**Bacillus subtilis ispG, 4-hydroxy-3-methylbut-2-en-1-yl diphosphate synthase (flavodoxin)**

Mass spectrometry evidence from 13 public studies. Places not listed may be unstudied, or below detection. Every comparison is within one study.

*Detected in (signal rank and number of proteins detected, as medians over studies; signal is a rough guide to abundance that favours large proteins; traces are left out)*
- pellicle biofilm; rank 310 of 2500 (1 study)
- cultured cells; rank 310 of 1700 (8 studies, middle half 250 to 380)
- spores; rank 590 of 1500 (2 studies, 340 to 840)
- spores and germinating cells; rank 690 of 1500 (1 study)

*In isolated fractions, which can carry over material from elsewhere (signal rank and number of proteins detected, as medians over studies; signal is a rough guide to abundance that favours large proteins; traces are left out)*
- cultured cells, soluble fraction; rank 240 of 1700 (1 study)
- cultured cells, culture medium; rank 230 of 1300 (1 study)

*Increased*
- 3% ethanol (60 min) vs untreated [Bacillus subtilis PY79 wild-type cells]: 1.7x (n=3)
- 30 min at 54 °C vs before heat shock, ymcA deletion [Bacillus subtilis cultures grown in LB medium at 37 °C]: 1.9x (n=3)
- ymcA deletion vs wild type, 60 min after shift to 54 °C [Bacillus subtilis cultures grown in LB medium at 37 °C]: 2x (n=3)
- ymcA deletion vs (p)ppGpp0 parent, late exponential phase [Bacillus subtilis 168 cells grown in LB]: 1.5x (n=4)